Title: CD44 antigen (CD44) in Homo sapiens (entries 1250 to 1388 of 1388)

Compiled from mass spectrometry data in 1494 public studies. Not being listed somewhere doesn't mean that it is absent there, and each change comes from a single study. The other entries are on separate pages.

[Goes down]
interferon gamma (M1 polarisation) vs M-CSF-only control [surface proteins of human monocyte-derived macrophages differentiated in culture from CD14+ blood monocytes]: 2.5-fold (n=2)
M2a (M-CSF, then IL-4 and IL-13) vs M1 (GM-CSF, then LPS and IFN-γ) [primary human monocyte-derived macrophages differentiated in vitro from blood CD14+ monocytes]: 2.7-fold (n=4)
M2c (M-CSF, then IL-10) vs M1 (GM-CSF, then LPS and IFN-γ) [primary human monocyte-derived macrophages differentiated in vitro from blood CD14+ monocytes]: 2.5-fold (n=4)
baicalein vs control, both stimulated with TGF-β1 [human MRC-5 lung fibroblast cells]: 1.6-fold (n=3)
IGF1 supplementation vs none, day 5 of differentiation [primary human myotubes differentiated in culture from skeletal muscle myoblasts in serum-free medium]: 1.7-fold (n=4)
IGF1 supplementation vs none, day 7 of differentiation [primary human myotubes differentiated in culture from skeletal muscle myoblasts in serum-free medium]: 1.6-fold (n=4)
IGF1 supplementation vs none, day 8 of differentiation [primary human myotubes differentiated in culture from skeletal muscle myoblasts in serum-free medium]: 1.7-fold (n=4)
IGF1 supplementation vs none, day 9 of differentiation [primary human myotubes differentiated in culture from skeletal muscle myoblasts in serum-free medium]: 1.7-fold (n=4); this study has 3 more such comparisons
ALKAL2 with lorlatinib vs ALKAL2 alone, 24 h [human NB1 neuroblastoma cells]: 2.3-fold (n=2)
PAR2 agonist AC 264613 (100 µM, 3 h) vs untreated [neutrophil extracellular traps released by human blood neutrophils]: 3.6-fold (n=3)
fragile X syndrome vs control [neurons differentiated from human pluripotent stem cells]: quantified only in Control (n=4)
STAU1 knockdown vs control [human RD embryonal rhabdomyosarcoma cells]: 1.6-fold (n=3)
palbociclib alone (enlarged) vs palbociclib plus Torin1 for 6 days [human RPE1 cells arrested in G1 with palbociclib]: 1.3-fold (n=3)
10 µM TBBPS vs DMSO (4 days) [in vitro differentiated human SGBS adipocytes]: 2.2-fold (n=4)
rosiglitazone vs DMSO (8 days) [in vitro differentiated human SGBS adipocytes]: 2.3-fold (n=3)
10 µM TBBPS vs DMSO (8 days) [in vitro differentiated human SGBS adipocytes]: 1.9-fold (n=4)
10 µM TCBPS vs DMSO (8 days) [in vitro differentiated human SGBS adipocytes]: 2.4-fold (n=4)
2 days after wounding vs 1 day after wounding [full-thickness skin biopsies from leg wounds of healthy older adults]: 1.4-fold (n=14)
7 days after wounding vs 1 day after wounding [full-thickness skin biopsies from leg wounds of healthy older adults]: 1.4-fold (n=14)
MPP8 knockout vs non-targeting control [human SK-N-BE2 neuroblastoma cells expressing Cas9]: 1.6-fold (n=3)
leiomyosarcoma vs undifferentiated pleomorphic sarcoma [formalin-fixed paraffin-embedded soft tissue sarcoma tumours from patients]: 1.9-fold (n=10)
synovial sarcoma vs undifferentiated pleomorphic sarcoma [formalin-fixed paraffin-embedded soft tissue sarcoma tumours from patients]: 3.6-fold (n=8)
periprosthetic joint infection vs non-infectious arthroplasty failure [sonicate fluid from arthroplasty components removed at revision surgery from people]: 1.9-fold (n=24)
SW620 vs SW480 cells [human SW620 colorectal adenocarcinoma cells vs human SW480 colorectal adenocarcinoma cells]: 2.5-fold (n=3)
SW620 (lymph node metastasis-derived) vs SW480 (primary tumour-derived) [single-cell-derived spheroids of human SW620 colorectal cancer cells vs single-cell-derived spheroids of human SW480 colorectal cancer cells]: 3.4-fold (n=11)
M1 polarisation (IFN-γ and LPS) vs unpolarised M0 [serum-free conditioned medium from PMA-differentiated human THP-1 macrophages]: 1.7-fold (n=3)
IDN-6556 added to TNF plus Smac mimetic (7 h) [culture supernatant of human U937 cells]: 3.1-fold (n=4)
CKD stage 5 vs healthy controls [urine of adult people]: 4.9-fold (n=6)
CKD stage 5 vs CKD stage 1 [urine of adult people]: 7.8-fold (n=9)
recipients 4 weeks after transplantation vs donors before transplantation [urine of people in living kidney transplantation]: 2.7-fold (n=23)

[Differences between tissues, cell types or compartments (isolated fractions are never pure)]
embryonal carcinoma cells vs foreskin fibroblasts [Homo sapiens]: 10-fold lower (n=3)
adipocyte-fraction EVs vs stromal vascular fraction EVs [Homo sapiens extracellular vesicles]: 2.3-fold lower (n=11)
primary adipocytes vs stromal vascular fraction [Homo sapiens]: 12-fold lower (n=7)
anion exchange late peak vs protein extract [guanidine-HCl extracts of thoracic aortic aneurysm tissue from patients]: 4.6-fold higher (n=3)
anion exchange early peak vs protein extract [guanidine-HCl extracts of thoracic aortic aneurysm tissue from patients]: 5.4-fold higher (n=3)
heparin cation exchange peak vs protein extract [guanidine-HCl extracts of thoracic aortic aneurysm tissue from patients]: 5.1-fold lower (n=4)
EV-rich SEC fraction vs bulk protein SEC fraction [Homo sapiens ascites]: 10-fold higher (n=12)
density fraction 7 (mitochondria-enriched EVs) vs fraction 4 (endo-lysosomal-enriched EVs) [extracellular vesicles isolated by density gradient from postmortem brain tissue of individuals with Alzheimer's disease]: 2.5-fold lower (n=8)
density fraction 8 vs fraction 1 [extracellular vesicles isolated by density gradient from postmortem brain tissue of individuals with Alzheimer's disease]: 3.6-fold lower (n=5)
immune-enriched vs tumor-enriched cellular neighborhood [archival FFPE triple-negative breast cancer tissue, laser-microdissected cellular neighborhoods]: 1.5-fold higher (n=4)
CAF secretome vs colorectal cancer cell secretome [Homo sapiens culture medium]: 1.9-fold higher (n=9)
P1 subpopulation vs unfractionated bulk sEVs [Homo sapiens cardiac progenitor cells extracellular vesicles]: 1.9-fold higher (n=4)
P1 vs P2 subpopulation [small extracellular vesicles from human cardiac progenitor cell cultures, SEC-separated]: 2.4-fold higher (n=4)
membrane/organelle fraction vs cytosol, resting cells [Homo sapiens CD4+ T cells]: 2.8-fold higher (n=3)
CD8+ T cells vs B cells [Homo sapiens]: 2-fold higher (n=4)
extracellular vesicles vs input CSF [Homo sapiens cerebrospinal fluid]: 5.7-fold lower (n=2, technical repeats)
cultured fibroblasts vs cultured keratinocytes [Homo sapiens]: 4.6-fold higher (n=5)
exomeres vs extracellular vesicle pellet, 2D culture [conditioned medium of human DiFi colorectal cancer cells]: 3.9-fold lower (n=3)
supermeres vs extracellular vesicle pellet, 2D culture [conditioned medium of human DiFi colorectal cancer cells]: 3.2-fold lower (n=3)
non-vesicular fraction vs small EVs [conditioned medium of human DiFi colorectal cancer cells grown in a 3D hollow-fiber bioreactor]: quantified only in Small EVs (n=4)
embryonic stem cells vs foreskin fibroblasts [Homo sapiens]: quantified only in Fibroblasts (n=3)
FOXJ1-positive vs FOXJ1-negative epithelium [laser-microdissected epithelial cells from human fallopian tube lesions and high-grade serous carcinoma]: 1.9-fold lower (n=25)
fibroblasts vs embryonic stem cells [Homo sapiens]: 11-fold higher (n=3)
fibroblasts vs iPSCs [Homo sapiens]: 18-fold higher (n=3)
foreskin fibroblasts vs H9 embryonic stem cells [Homo sapiens]: 7.4-fold higher (n=3)
foreskin fibroblasts vs HS980 embryonic stem cells [Homo sapiens]: 8.9-fold higher (n=3)
nuclear vs cytoplasmic fraction, mock-infected [Homo sapiens foreskin fibroblasts]: 11-fold higher (n=3)
tumor cell regions vs cancer-associated fibroblast regions [Homo sapiens]: 2.5-fold lower (n=3)
plasma membrane vs crude membrane in HBMEC/ciB cells [Homo sapiens HBMEC/ciB cells]: 1.7-fold higher (n=3)
plasma membrane vs crude membrane in hCMEC/D3 cells [Homo sapiens hCMEC/D3 cells]: 1.8-fold higher (n=3)
HCT116 vs HCT15 cells, both with BSA vehicle [Homo sapiens]: 23-fold higher (n=6)
nuclear fraction vs cytoplasmic fraction [Homo sapiens HEK293F cells]: 1.9-fold higher (n=4)
hepatic stellate cells vs hepatocytes [Homo sapiens]: 230-fold higher (n=3)
HepG2 cells vs PH5CH hepatocytes [Homo sapiens]: quantified only in PH5CH (n=3)
HLE cells vs PH5CH hepatocytes [Homo sapiens]: 4.9-fold higher (n=3)
HT-29 cells vs iPSCs [Homo sapiens]: 12-fold higher (n=3)
HUVECs vs iPSCs [Homo sapiens]: 110-fold higher (n=3)
KURAMOCHI vs CAOV3 cells [Homo sapiens]: 3.2-fold lower (n=6)
CD44-negative GLAST-negative oligodendrocyte-like cells vs CD44-positive GLAST-positive astrocyte-like cells [sorted cells of the IDH1-mutant astrocytoma-derived line LGG275 after growth factor withdrawal]: 23-fold lower (n=3)
liver sinusoidal endothelial cells vs hepatocytes [Homo sapiens]: 47-fold higher (n=3)
low-density vs normal-density neutrophils, both from G-CSF-treated donors [Homo sapiens]: 4-fold lower (n=6)
blood vessels vs alveoli [laser-microdissected formalin-fixed paraffin-embedded lung sections from people with idiopathic pulmonary fibrosis]: 2.5-fold lower (n=3)
MCF-7 vs HEK293 cells [Homo sapiens]: 8.1-fold higher (n=3)
MDA-MB-231 exosomes vs MCF7 exosomes [Homo sapiens extracellular vesicles]: 6.1-fold higher (n=4)
MoVes vs small EVs [extracellular vesicles from human MDA-MB-231 breast cancer cells]: 2.5-fold lower (n=3)
MDA-MB-453 exosomes vs MCF7 exosomes [Homo sapiens extracellular vesicles]: 8.1-fold lower (n=4)
islets vs exocrine tissue, non-pregnant [Homo sapiens]: 2.1-fold lower (n=6)
stroma vs tumor epithelium [Homo sapiens]: 1.6-fold higher (n=15)
PC3 vs 22RV1 cells, both vehicle controls in full medium [Homo sapiens]: 8.2-fold higher (n=2)
RKO cells vs iPSCs [Homo sapiens]: 3.5-fold higher (n=3)
small extracellular vesicles vs cell lysate [human SW480 colorectal cancer cells]: quantified only in SW480 sEV (n=3)
large extracellular vesicles vs cell lysate [human SW480 colorectal cancer cells]: quantified only in SW480 lEV (n=3)
small membrane-bound remnants vs cell lysate [human SW480 colorectal cancer cells]: quantified only in SW480 sMB-R (n=3)
small extracellular vesicles vs cell lysate [human SW620 colorectal cancer cells]: quantified only in SW620 sEV (n=3)
large extracellular vesicles vs cell lysate [human SW620 colorectal cancer cells]: quantified only in SW620 lEV (n=3)
fibroblast-like synoviocytes vs mesenchymal stromal cells [Homo sapiens]: 2.3-fold higher (n=5)
synovial fluid vs blood plasma [Homo sapiens]: 2.7-fold higher (n=9)
extracellular vesicles vs whole cell lysate [Homo sapiens trophectoderm stem cells]: 5.5-fold higher (n=6)
visceral vs subcutaneous adipose tissue [Homo sapiens]: 1.5-fold lower (n=32)
whole adipose tissue vs stromal vascular fraction [Homo sapiens]: 2.7-fold lower (n=7)

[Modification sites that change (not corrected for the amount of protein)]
K739 ubiquitination (GlyGly on lysine) (P16070): serpinc1 overexpression vs control lentivirus [human HepG2 cells stably transduced with lentivirus]: 2.1-fold higher (n=3)
S179 phosphorylation (P16070): 10 µM ALGERNON (72 h) vs untreated [human U251 glioblastoma cells]: 1.9-fold lower (n=4)
S686 phosphorylation (P16070): 10% serum (10 min) vs untreated [human cardiac myocytes (HCM) in culture]: 1.6-fold higher (n=4)
S686 phosphorylation (P16070): 10% serum (10 min) vs untreated [human HaCaT cells]: 2-fold higher (n=4)
S686 phosphorylation (P16070): cisplatin for 24 h vs untreated, V5-CT45 cells [human OVCAR5 ovarian cancer cells]: 2.2-fold lower (n=4)
S686 phosphorylation (P16070): SCF (30 min) vs untreated [human skin-derived mast cells cultured from skin]: 1.8-fold higher (n=3)
S686 phosphorylation (P16070): SCF (30 min) vs untreated [human skin-derived mast cells cultured from foreskin tissue]: 1.8-fold higher (n=3)
S697 phosphorylation (P16070): HBSS starvation (1 h) vs fed DMEM [human A549 cells]: 2.1-fold higher (n=6)
S697 phosphorylation (P16070): 10% serum (10 min) vs untreated [human HaCaT cells]: 14-fold higher (n=4)
S697 phosphorylation (P16070): Salmonella infection (30 min) vs uninfected [human HCT116 cells]: 3.3-fold higher (n=3)
S697 phosphorylation (P16070): Salmonella infection for 2 h vs 30 min [human HCT116 cells]: 2.6-fold lower (n=3)
S697 phosphorylation (P16070): monkeypox virus infection (12 h) vs mock [human foreskin fibroblast HFF-1 cells]: 4.1-fold higher (n=5)
S697 phosphorylation (P16070): 10% serum (10 min) vs untreated [human MIA PaCa-2 cells]: 17-fold higher (n=4)
S697 phosphorylation (P16070): M2a (M-CSF, then IL-4 and IL-13) vs M1 (GM-CSF, then LPS and IFN-γ) [primary human monocyte-derived macrophages differentiated in vitro from blood CD14+ monocytes]: 3.3-fold lower (n=4)
S697 phosphorylation (P16070): GLP-1 (100 nM) vs buffer with 10 mM glucose [human pancreatic islets from an organ donor]: 3.1-fold lower (n=4)
S697 phosphorylation (P16070): DYRK1B-SFB overexpression (doxycycline, 36 h) vs DYRK1B control line [human RPE1 epithelial cells]: 1.4-fold higher (n=2)
S697 phosphorylation (P16070): SCF (30 min) vs untreated [human skin-derived mast cells cultured from skin]: 1.6-fold higher (n=3)
S697 phosphorylation (P16070): SCF (30 min) vs untreated [human skin-derived mast cells cultured from foreskin tissue]: 1.6-fold higher (n=3)
S706 phosphorylation (P16070): 10% serum (10 min) vs untreated [human cardiac myocytes (HCM) in culture]: 1.5-fold lower (n=4)
S706 phosphorylation (P16070): osimertinib-resistant AZR4 vs sensitive parental, both treated with 50 nM osimertinib for 1 h [human H1975 lung adenocarcinoma cells]: 1.6-fold higher (n=3)
S706 phosphorylation (P16070): Salmonella infection for 2 h vs 30 min [human HCT116 cells]: 1.5-fold higher (n=3)
S706 phosphorylation (P16070): monkeypox virus infection (24 h) vs mock [human foreskin fibroblast HFF-1 cells]: 1.6-fold lower (n=5)
S706 phosphorylation (P16070): tamoxifen-resistant (TAMR) vs parental, both serum-starved and unstimulated [human MCF7 breast cancer cells]: 7.9-fold lower (n=3)
S706 phosphorylation (P16070): P3H1 siRNA vs control siRNA [human MIA PaCa-2 pancreatic cancer cells]: 8.8-fold higher (n=3)
S706 phosphorylation (P16070): M2a (M-CSF, then IL-4 and IL-13) vs M1 (GM-CSF, then LPS and IFN-γ) [primary human monocyte-derived macrophages differentiated in vitro from blood CD14+ monocytes]: 3.2-fold lower (n=4)
S706 phosphorylation (P16070): cisplatin for 24 h vs untreated, V5 control cells [human OVCAR5 ovarian cancer cells]: 1.8-fold lower (n=4)
S706 phosphorylation (P16070): cisplatin for 24 h vs untreated, V5-CT45 cells [human OVCAR5 ovarian cancer cells]: 1.7-fold lower (n=4)
S706 phosphorylation (P16070): vvDD-IL2 vaccinia virus infection vs mock [human PANC-1 pancreatic carcinoma cells]: 1.8-fold lower (n=4)
S706 phosphorylation (P16070): 2 µM rosiglitazone vs solvent control [differentiated human SGBS adipocytes at day 12]: 3.1-fold lower (n=4)
S706 phosphorylation (P16070): SCF (30 min) vs untreated [human skin-derived mast cells cultured from skin]: 4-fold lower (n=3)
S706 phosphorylation (P16070): SCF (30 min) vs untreated [human skin-derived mast cells cultured from foreskin tissue]: 4-fold lower (n=3)
S706 phosphorylation (P16070): 4 days vs 0 min of differentiation [human pluripotent stem cells differentiating into cerebral organoids]: 1.5-fold lower (n=4)
S706 phosphorylation (P16070): 8 days vs 0 min of differentiation [human pluripotent stem cells differentiating into cerebral organoids]: 2.2-fold lower (n=4)
S706 phosphorylation (P16070): MRTX1257 (24 h) vs DMSO [human SW837 colorectal cancer cells]: 1.3-fold lower (n=4)
S706 phosphorylation (P16070): MRTX1257 (72 h) vs DMSO [human SW837 colorectal cancer cells]: 1.3-fold lower (n=4)
S717 phosphorylation (P16070): SCF (30 min) vs untreated [human skin-derived mast cells cultured from skin]: quantified only in SCF 30 min (n=3)
S717 phosphorylation (P16070): SCF (30 min) vs untreated [human skin-derived mast cells cultured from foreskin tissue]: quantified only in SCF 30 min (n=3)
S718 phosphorylation (P16070): 10% serum (10 min) vs untreated [human ML-1 cells]: 9.5-fold higher (n=4)
S718 phosphorylation (P16070): DYRK1B-SFB overexpression (doxycycline, 36 h) vs DYRK1B control line [human RPE1 epithelial cells]: 1.5-fold lower (n=2)
T720 phosphorylation (P16070): monkeypox virus infection (24 h) vs mock [human foreskin fibroblast HFF-1 cells]: 1.7-fold higher (n=5)
T720 phosphorylation (P16070): vvDD-IL2 vaccinia virus infection vs mock [human PANC-1 pancreatic carcinoma cells]: 1.5-fold lower (n=4)
T720 phosphorylation (P16070): SCF (8 min) vs untreated [human skin-derived mast cells cultured from skin]: 1.8-fold lower (n=3)
T720 phosphorylation (P16070): SCF (30 min) vs untreated [human skin-derived mast cells cultured from skin]: 3.7-fold lower (n=3)
T720 phosphorylation (P16070): SCF (8 min) vs untreated [human skin-derived mast cells cultured from foreskin tissue]: 1.8-fold lower (n=3)
T720 phosphorylation (P16070): SCF (30 min) vs untreated [human skin-derived mast cells cultured from foreskin tissue]: 3.7-fold lower (n=3)
T726 phosphorylation (P16070): SCF (8 min) vs untreated [human skin-derived mast cells cultured from skin]: 2.6-fold lower (n=3)
T726 phosphorylation (P16070): SCF (30 min) vs untreated [human skin-derived mast cells cultured from skin]: 2.1-fold lower (n=3)
T726 phosphorylation (P16070): SCF (8 min) vs untreated [human skin-derived mast cells cultured from foreskin tissue]: 2.6-fold lower (n=3)
T726 phosphorylation (P16070): SCF (30 min) vs untreated [human skin-derived mast cells cultured from foreskin tissue]: 2.1-fold lower (n=3)